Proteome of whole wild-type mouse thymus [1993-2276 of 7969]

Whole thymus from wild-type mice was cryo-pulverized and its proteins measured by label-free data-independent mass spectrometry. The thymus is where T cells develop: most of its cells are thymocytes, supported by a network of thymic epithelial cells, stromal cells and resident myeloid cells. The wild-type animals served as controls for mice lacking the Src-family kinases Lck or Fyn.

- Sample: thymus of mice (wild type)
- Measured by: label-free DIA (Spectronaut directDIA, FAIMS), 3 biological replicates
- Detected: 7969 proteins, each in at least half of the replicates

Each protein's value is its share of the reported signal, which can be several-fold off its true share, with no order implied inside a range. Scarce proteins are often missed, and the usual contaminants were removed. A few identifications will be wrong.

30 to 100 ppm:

| symbol | protein id | description |
| --- | --- | --- |
| Aak1 | Q3UHJ0 | AP2-associated protein kinase 1 |
| Aamdc | Q8R0P4 | Mth938 domain-containing protein |
| Abhd12 | Q99LR1 | Lysophosphatidylserine lipase ABHD12 |
| Abi1 | Q8CBW3 | Abl interactor 1 |
| Abi3 | Q8BYZ1 | ABI gene family member 3 |
| Acss1 | Q99NB1 | Acetyl-coenzyme A synthetase 2-like, mitochondrial |
| Adam10 | O35598 | Disintegrin and metalloproteinase domain-containing protein 10 |
| Ado | Q6PDY2 | 2-aminoethanethiol dioxygenase |
| Afg3l2 | Q8JZQ2 | Mitochondrial inner membrane m-AAA protease component AFG3L2 |
| Agfg1 | Q8K2K6 | Arf-GAP domain and FG repeat-containing protein 1 |
| Agk | Q9ESW4 | Acylglycerol kinase, mitochondrial |
| Agpat4 | Q8K4X7 | 1-acyl-sn-glycerol-3-phosphate acyltransferase delta |
| Akr7a2 | Q8CG76 | Aflatoxin B1 aldehyde reductase member 2 |
| Ampd2 | Q9DBT5 | AMP deaminase 2 |
| Ankfy1 | Q810B6 | Rabankyrin-5 |
| Ankrd44 | B2RXR6 | Serine/threonine-protein phosphatase 6 regulatory ankyrin repeat subunit B |
| Anpep | P97449 | Aminopeptidase N |
| Apobec3 | Q99J72 | DNA dC->dU-editing enzyme APOBEC-3 |
| Apool | Q78IK4 | MICOS complex subunit Mic27 |
| Aqr | Q8CFQ3 | RNA helicase aquarius |
| Arhgap17 | Q3UIA2 | Rho GTPase-activating protein 17 |
| Arhgap25 | Q8BYW1 | Rho GTPase-activating protein 25 |
| Arhgap9 | Q1HDU4 | ArhGAP9 |
| Arih1 | Q9Z1K5 | E3 ubiquitin-protein ligase ARIH1 |
| Arl6ip1 | Q9JKW0 | ADP-ribosylation factor-like protein 6-interacting protein 1 |
| Armc10 | Q9D0L7 | Armadillo repeat-containing protein 10 |
| Ash2l | Q91X20 | Set1/Ash2 histone methyltransferase complex subunit ASH2 |
| Asl | Q91YI0 | Argininosuccinate lyase |
| Atad3a | Q925I1 | ATPase family AAA domain-containing protein 3A |
| Bak1 | O08734 | Bcl-2 homologous antagonist/killer |
| Bcap31 | Q61335 | B-cell receptor-associated protein 31 |
| Bcl2 | P10417 | Apoptosis regulator Bcl-2 |
| Bola1 | Q9D8S9 | BolA-like protein 1 |
| Bola2 | Q8BGS2 | BolA-like protein 2 |
| Bop1 | P97452 | Ribosome biogenesis protein BOP1 |
| Brix1 | Q9DCA5 | Ribosome biogenesis protein BRX1 homolog |
| Brk1 | Q91VR8 | Protein BRICK1 |
| Cars1 | Q9ER72 | Cysteine--tRNA ligase, cytoplasmic |
| Cc2d1b | Q8BRN9 | Coiled-coil and C2 domain-containing protein 1B |
| Ccl25 | O35903 | C-C motif chemokine 25 |
| Ccs | Q9WU84 | Copper chaperone for superoxide dismutase |
| Cd2bp2 | Q9CWK3 | CD2 antigen cytoplasmic tail-binding protein 2 |
| Cd82 | P40237 | CD82 antigen |
| Cdc16 | Q8R349 | Cell division cycle protein 16 homolog |
| Cdc73 | Q8JZM7 | Parafibromin |
| Cdk9 | Q99J95 | Cyclin-dependent kinase 9 |
| Cep120 | Q7TSG1 | Centrosomal protein of 120 kDa |
| Ces1d | Q8VCT4 | Carboxylesterase 1D |
| Chchd2 | Q9D1L0 | Coiled-coil-helix-coiled-coil-helix domain-containing protein 2 |
| Chd8 | Q09XV5 | Chromodomain-helicase-DNA-binding protein 8 |
| Chuk | Q60680 | Inhibitor of nuclear factor kappa-B kinase subunit alpha |
| Cirbp | P60824 | Cold-inducible RNA-binding protein |
| Cnot3 | Q8K0V4 | CCR4-NOT transcription complex subunit 3 |
| Col6a6 | Q8C6K9 | Collagen alpha-6(VI) chain |
| Cpox | P36552 | Oxygen-dependent coproporphyrinogen-III oxidase, mitochondrial |
| Cpt2 | P52825 | Carnitine O-palmitoyltransferase 2, mitochondrial |
| Creld2 | Q9CYA0 | Protein disulfide isomerase Creld2 |
| Crk | Q64010 | Adapter molecule crk |
| Cul1 | Q9WTX6 | Cullin-1 |
| Cwc22 | Q8C5N3 | Pre-mRNA-splicing factor CWC22 homolog |
| Dcaf8 | Q8N7N5 | DDB1- and CUL4-associated factor 8 |
| Dhx57 | Q6P5D3 | Putative ATP-dependent RNA helicase DHX57 |
| Dnajb4 | Q9D832 | DnaJ homolog subfamily B member 4 |
| Dnajb6 | O54946 | DnaJ homolog subfamily B member 6 |
| Dnajc2 | P54103 | DnaJ homolog subfamily C member 2 |
| Dpy30 | Q99LT0 | Protein dpy-30 homolog |
| Dusp28 | Q8BTR5 | Dual specificity phosphatase 28 |
| Ear2 | P97425 | Eosinophil cationic protein 2 |
| Edc3 | Q8K2D3 | Enhancer of mRNA-decapping protein 3 |
| Efl1 | Q8C0D5 | Elongation factor-like GTPase 1 |
| Eif2b3 | B1AUN2 | Translation initiation factor eIF2B subunit gamma |
| Eif4g3 | Q80XI3 | Eukaryotic translation initiation factor 4 gamma 3 |
| Emc8 | O70378 | ER membrane protein complex subunit 8 |
| Endod1 | Q8C522 | Endonuclease domain-containing 1 protein |
| Epb41 | P48193 | Protein 4.1 |
| Eral1 | Q9CZU4 | GTPase Era, mitochondrial |
| Ermp1 | Q3UVK0 | Endoplasmic reticulum metallopeptidase 1 |
| Ero1a | Q8R180 | ERO1-like protein alpha |
| Ets1 | P27577 | Protein C-ets-1 |
| Evl | P70429 | Ena/VASP-like protein |
| Exosc5 | Q9CRA8 | Exosome complex component RRP46 |
| Ezh2 | Q61188 | Histone-lysine N-methyltransferase EZH2 |
| F13a1 | Q8BH61 | Coagulation factor XIII A chain |
| Fam50a | Q9WV03 | Protein FAM50A |
| Fdps | Q920E5 | Farnesyl pyrophosphate synthase |
| Fip1l1 | Q9D824 | Pre-mRNA 3'-end-processing factor FIP1 |
| Fkbp8 | O35465 | Peptidyl-prolyl cis-trans isomerase FKBP8 |
| Gak | Q99KY4 | Cyclin-G-associated kinase |
| Galk2 | Q68FH4 | N-acetylgalactosamine kinase |
| Gapvd1 | Q6PAR5 | GTPase-activating protein and VPS9 domain-containing protein 1 |
| Gatad2b | Q8VHR5 | Transcriptional repressor p66-beta |
| Gatd1 | Q8BFQ8 | Glutamine amidotransferase-like class 1 domain-containing protein 1 |
| Gbp2 | Q9Z0E6 | Guanylate-binding protein 2 |
| Gbp9 | Q8BTS3 | Guanylate-binding protein 9 |
| Gfpt1 | P47856 | Glutamine--fructose-6-phosphate aminotransferase [isomerizing] 1 |
| Gfpt2 | Q9Z2Z9 | Glutamine--fructose-6-phosphate aminotransferase [isomerizing] 2 |
| Ggh | Q9Z0L8 | Gamma-glutamyl hydrolase |
| Gng12 | Q9DAS9 | Guanine nucleotide-binding protein G(I)/G(S)/G(O) subunit gamma-12 |
| Gns | Q8BFR4 | N-acetylglucosamine-6-sulfatase |
| Gsk3b | Q9WV60 | Glycogen synthase kinase-3 beta |
| Gstz1 | Q9WVL0 | Maleylacetoacetate isomerase |
| Gzma | P11032 | Granzyme A |
| Hcfc2 | Q9D968 | Host cell factor 2 |
| Hddc2 | Q3SXD3 | 5'-deoxynucleotidase HDDC2 |
| Heatr1 | G3X9B1 | HEAT repeat-containing protein 1 |
| Heatr3 | Q8BQM4 | HEAT repeat-containing protein 3 |
| Hgs | Q99LI8 | Hepatocyte growth factor-regulated tyrosine kinase substrate |
| Hnrnph3 | D3YWT1 | Heterogeneous nuclear ribonucleoprotein H3 |
| Hps1 | O08983 | BLOC-3 complex member HPS1 |
| Hsd11b1 | P50172 | 11-beta-hydroxysteroid dehydrogenase 1 |
| Hspa14 | Q99M31 | Heat shock 70 kDa protein 14 |
| Hypk | Q9CR41 | Huntingtin-interacting protein K |
| Ier3ip1 | Q9CR20 | Immediate early response 3-interacting protein 1 |
| Ifi35 | Q9D8C4 | Interferon-induced 35 kDa protein homolog |
| Igf2r | Q07113 | Cation-independent mannose-6-phosphate receptor |
| Ilvbl | Q8BU33 | 2-hydroxyacyl-CoA lyase 2 |
| Inpp5d | Q9ES52 | Phosphatidylinositol 3,4,5-trisphosphate 5-phosphatase 1 |
| Ipo9 | Q91YE6 | Importin-9 |
| Irf2bp2 | E9Q1P8 | Interferon regulatory factor 2-binding protein 2 |
| Irf3 | P70671 | Interferon regulatory factor 3 |
| Irgm1 | Q60766 | Immunity-related GTPase family M protein 1 |
| Itgb4 | A2A863 | Integrin beta-4 |
| Itpr2 | Q9Z329 | Inositol 1,4,5-trisphosphate-gated calcium channel ITPR2 |
| Ivd | Q9JHI5 | Isovaleryl-CoA dehydrogenase, mitochondrial |
| Kdm1a | Q6ZQ88 | Lysine-specific histone demethylase 1A |
| Kin | Q8K339 | DNA/RNA-binding protein KIN17 |
| Lck | P06240 | Proto-oncogene tyrosine-protein kinase LCK |
| Letm1 | Q9Z2I0 | Mitochondrial proton/calcium exchanger protein |
| Lgmn | O89017 | Legumain |
| Lin7c | O88952 | Protein lin-7 homolog C |
| Lrrc40 | Q9CRC8 | Leucine-rich repeat-containing protein 40 |
| Lxn | P70202 | Latexin |
| Lzic | Q8K3C3 | Protein LZIC |
| Magt1 | Q9CQY5 | Dolichyl-diphosphooligosaccharide--protein glycosyltransferase subunit MAGT1 |
| Man2b1 | O09159 | Lysosomal alpha-mannosidase |
| Mapk14 | P47811 | Mitogen-activated protein kinase 14 |
| Mbd3 | Q9Z2D8 | Methyl-CpG-binding domain protein 3 |
| Mccc1 | Q99MR8 | Methylcrotonoyl-CoA carboxylase subunit alpha, mitochondrial |
| Mrps22 | Q9CXW2 | Small ribosomal subunit protein mS22 |
| Mrps27 | Q8BK72 | Small ribosomal subunit protein mS27 |
| Mrps34 | Q9JIK9 | Small ribosomal subunit protein mS34 |
| Mta1 | Q8K4B0 | Metastasis-associated protein MTA1 |
| Mycbp | Q9EQS3 | c-Myc-binding protein |
| Naa12 | Q9CQX6 | N-terminal amino-acid N(alpha)-acetyltransferase NatA |
| Naxd | Q9CZ42 | ATP-dependent (S)-NAD(P)H-hydrate dehydratase |
| Ncaph | Q8C156 | Condensin complex subunit 2 |
| Nceh1 | Q8BLF1 | Neutral cholesterol ester hydrolase 1 |
| Nck2 | O55033 | Cytoplasmic protein NCK2 |
| Nckap1l | Q8K1X4 | Nck-associated protein 1-like |
| Ndufa11 | Q9D8B4 | NADH dehydrogenase [ubiquinone] 1 alpha subcomplex subunit 11 |
| Ndufa12 | Q7TMF3 | NADH dehydrogenase [ubiquinone] 1 alpha subcomplex subunit 12 |
| Ndufa7 | Q9Z1P6 | NADH dehydrogenase [ubiquinone] 1 alpha subcomplex subunit 7 |
| Ndufb1 | P0DN34 | NADH dehydrogenase [ubiquinone] 1 beta subcomplex subunit 1 |
| Ndufb7 | Q9CR61 | NADH dehydrogenase [ubiquinone] 1 beta subcomplex subunit 7 |
| Nfu1 | Q9QZ23 | NFU1 iron-sulfur cluster scaffold homolog, mitochondrial |
| Nfyc | P70353 | Nuclear transcription factor Y subunit gamma |
| Nhlrc2 | Q8BZW8 | NHL repeat-containing protein 2 |
| Nid2 | O88322 | Nidogen-2 |
| Nit1 | Q8VDK1 | Deaminated glutathione amidase |
| Nomo1 | Q6GQT9 | BOS complex subunit NOMO1 |
| Nop14 | Q8R3N1 | Nucleolar protein 14 |
| Nploc4 | P60670 | Nuclear protein localization protein 4 homolog |
| Nt5c3b | Q3UFY7 | 7-methylguanosine phosphate-specific 5'-nucleotidase |
| Nt5dc2 | A0A2I3BR81 | 5'-nucleotidase domain containing 2 |
| Nup50 | Q9JIH2 | Nuclear pore complex protein Nup50 |
| Nup85 | Q8R480 | Nuclear pore complex protein Nup85 |
| Nup88 | Q8CEC0 | Nuclear pore complex protein Nup88 |
| Ociad1 | Q9CRD0 | OCIA domain-containing protein 1 |
| Ogfr | Q99PG2 | Opioid growth factor receptor |
| Ogn | Q62000 | Mimecan |
| Osbp | Q3B7Z2 | Oxysterol-binding protein 1 |
| Osbpl9 | A2A8Z1 | Oxysterol-binding protein-related protein 9 |
| Osgep | Q8BWU5 | tRNA N6-adenosine threonylcarbamoyltransferase |
| Ostc | Q78XF5 | Oligosaccharyltransferase complex subunit OSTC |
| Oxa1l | Q8BGA9 | Mitochondrial inner membrane protein OXA1L |
| Padi2 | Q08642 | Protein-arginine deiminase type-2 |
| Palld | Q9ET54 | Palladin |
| Parvg | Q9ERD8 | Gamma-parvin |
| Pbk | Q9JJ78 | Lymphokine-activated killer T-cell-originated protein kinase |
| Pcca | Q91ZA3 | Propionyl-CoA carboxylase alpha chain, mitochondrial |
| Pdxdc1 | Q99K01 | Pyridoxal-dependent decarboxylase domain-containing protein 1 |
| Pea15 | Q62048 | Astrocytic phosphoprotein PEA-15 |
| Pef1 | Q8BFY6 | Peflin |
| Pelp1 | Q9DBD5 | Proline-, glutamic acid- and leucine-rich protein 1 |
| Pgam5 | Q8BX10 | Serine/threonine-protein phosphatase PGAM5, mitochondrial |
| Pik3r1 | P26450 | Phosphatidylinositol 3-kinase regulatory subunit alpha |
| Polr1c | P52432 | DNA-directed RNA polymerases I and III subunit RPAC1 |
| Polr2e | Q80UW8 | DNA-directed RNA polymerases I, II, and III subunit RPABC1 |
| Ppbp | Q9EQI5 | Chemokine subfamily B Cys-X-Cys |
| Ppcs | Q8VDG5 | Phosphopantothenate--cysteine ligase |
| Ppm1a | P49443 | Protein phosphatase 1A |
| Ppp1r12a | Q9DBR7 | Protein phosphatase 1 regulatory subunit 12A |
| Ppp1r18 | Q8BQ30 | Phostensin |
| Ppp1r8 | Q8R3G1 | Nuclear inhibitor of protein phosphatase 1 |
| Ppp1r9b | Q6R891 | Neurabin-2 |
| Ppp2r1b | Q7TNP2 | Serine/threonine-protein phosphatase 2A 65 kDa regulatory subunit A beta isoform |
| Ppp4c | P97470 | Serine/threonine-protein phosphatase 4 catalytic subunit |
| Prelp | Q9JK53 | Prolargin |
| Prickle1 | Q3U5C7 | Prickle-like protein 1 |
| Prim1 | P20664 | DNA primase small subunit |
| Prkcq | Q02111 | Protein kinase C theta type |
| Psmf1 | Q8BHL8 | Proteasome inhibitor PI31 subunit |
| Psmg2 | Q9EST4 | Proteasome assembly chaperone 2 |
| Ptcd3 | Q14C51 | Small ribosomal subunit protein mS39 |
| Ptgr3 | Q8BGC4 | Prostaglandin reductase-3 |
| Ptp4a2 | O70274 | Protein tyrosine phosphatase type IVA 2 |
| Q8WUR0 | Q8WUR0 | Protein C19orf12 homolog |
| Qrich1 | Q3UA37 | Transcriptional regulator QRICH1 |
| Rab32 | Q9CZE3 | Ras-related protein Rab-32 |
| Rab4b | Q91ZR1 | Ras-related protein Rab-4B |
| Rabif | Q91X96 | Guanine nucleotide exchange factor MSS4 |
| Rap1b | Q99JI6 | Ras-related protein Rap-1b |
| Rbm15 | Q0VBL3 | RNA-binding protein 15 |
| Reep5 | Q60870 | Receptor expression-enhancing protein 5 |
| Rida | P52760 | 2-iminobutanoate/2-iminopropanoate deaminase |
| Rnaset2a/Rnaset2b | C0HKG5 | Ribonuclease T2-A |
| Rnf7 | Q9WTZ1 | RING-box protein 2 |
| Rock2 | P70336 | Rho-associated protein kinase 2 |
| Rpe | Q8VEE0 | Ribulose-phosphate 3-epimerase |
| Rpl22l1 | Q9D7S7 | Ribosomal protein eL22-like 1 |
| Rpl39 | P62892 | Large ribosomal subunit protein eL39 |
| Rras2 | P62071 | Ras-related protein R-Ras2 |
| S100a9 | P31725 | Protein S100-A9 |
| Scarb2 | O35114 | Lysosome membrane protein 2 |
| Scfd1 | Q8BRF7 | Sec1 family domain-containing protein 1 |
| Sdhd | Q9CXV1 | Succinate dehydrogenase [ubiquinone] cytochrome b small subunit, mitochondrial |
| Sec63 | Q8VHE0 | Translocation protein SEC63 homolog |
| Sh3glb1 | Q9JK48 | Endophilin-B1 |
| Skic8 | Q9ERF3 | Superkiller complex protein 8 |
| Slc16a1 | P53986 | Monocarboxylate transporter 1 |
| Smpd4 | Q6ZPR5 | Sphingomyelin phosphodiesterase 4 |
| Snx27 | Q3UHD6 | Sorting nexin-27 |
| Spcs3 | Q6ZWQ7 | Signal peptidase complex subunit 3 |
| Sppl2a | Q9JJF9 | Signal peptide peptidase-like 2A |
| Srprb | P47758 | Signal recognition particle receptor subunit beta |
| Srrm1 | Q52KI8 | Serine/arginine repetitive matrix protein 1 |
| Stim1 | P70302 | Stromal interaction molecule 1 |
| Stk17b | Q8BG48 | Serine/threonine-protein kinase 17B |
| Stk26 | Q99JT2 | Serine/threonine-protein kinase 26 |
| Stoml2 | Q99JB2 | Stomatin-like protein 2, mitochondrial |
| Strbp | Q91WM1 | Spermatid perinuclear RNA-binding protein |
| Strn3 | Q9ERG2 | Striatin-3 |
| Swap70 | Q6A028 | Switch-associated protein 70 |
| Syf2 | Q9D198 | Pre-mRNA-splicing factor SYF2 |
| Sympk | Q80X82 | Symplekin |
| Tbc1d10c | Q8C9V1 | Carabin |
| Tbc1d15 | Q9CXF4 | TBC1 domain family member 15 |
| Tgtp2/Tgtp1 | Q3T9E4 | T-cell-specific guanine nucleotide triphosphate-binding protein 2 |
| Thoc2 | B1AZI6 | THO complex subunit 2 |
| Timm9 | Q9WV98 | Mitochondrial import inner membrane translocase subunit Tim9 |
| Tle3 | Q08122 | Transducin-like enhancer protein 3 |
| Tm9sf4 | Q8BH24 | Transmembrane 9 superfamily member 4 |
| Tmed5 | Q9CXE7 | Transmembrane emp24 domain-containing protein 5 |
| Tmem109 | Q3UBX0 | Voltage-gated monoatomic cation channel TMEM109 |
| Tmem19 | Q91W52 | Transmembrane protein 19 |
| Tnfaip8l2 | Q9D8Y7 | Tumor necrosis factor alpha-induced protein 8-like protein 2 |
| Tnpo3 | Q6P2B1 | Transportin-3 |
| Trac | P01849 | T-cell receptor alpha chain constant |
| Tram1 | Q91V04 | Translocating chain-associated membrane protein 1 |
| Trbv12-1 | A0A0B4J1H0 | T cell receptor beta, variable 12-1 |
| Trmt2a | Q8BNV1 | tRNA (uracil-5-)-methyltransferase homolog A |
| Tsc22d4 | Q9EQN3 | TSC22 domain family protein 4 |
| Ttn | A2ASS6 | Titin |
| Tubg1 | P83887 | Tubulin gamma-1 chain |
| Txndc17 | Q9CQM5 | Thioredoxin domain-containing protein 17 |
| Uap1l1 | Q3TW96 | UDP-N-acetylhexosamine pyrophosphorylase-like protein 1 |
| Uba7 | Q9DBK7 | Ubiquitin-like modifier-activating enzyme 7 |
| Ubash3a | Q3V3E1 | Ubiquitin-associated and SH3 domain-containing protein A |
| Ube2a | Q9Z255 | Ubiquitin-conjugating enzyme E2 A |
| Ube2h | P62257 | Ubiquitin-conjugating enzyme E2 H |
| Ube4b | Q9ES00 | Ubiquitin conjugation factor E4 B |
| Ubl4a | P21126 | Ubiquitin-like protein 4A |
| Ubqln2 | Q9QZM0 | Ubiquilin-2 |
| Ubr4 | A2AN08 | E3 ubiquitin-protein ligase UBR4 |
| Ubxn7 | Q6P5G6 | UBX domain-containing protein 7 |
| Ugp2 | Q91ZJ5 | UTP--glucose-1-phosphate uridylyltransferase |
| Urod | P70697 | Uroporphyrinogen decarboxylase |
| Utp15 | Q8C7V3 | U3 small nucleolar RNA-associated protein 15 homolog |
| Vps28 | Q9D1C8 | Vacuolar protein sorting-associated protein 28 homolog |
| Wapl | Q65Z40 | Wings apart-like protein homolog |
| Wdr3 | Q8BHB4 | WD repeat-containing protein 3 |
| Wdr82 | Q8BFQ4 | WD repeat-containing protein 82 |
| Xpnpep1 | Q6P1B1 | Xaa-Pro aminopeptidase 1 |
| Zcchc8 | Q9CYA6 | Zinc finger CCHC domain-containing protein 8 |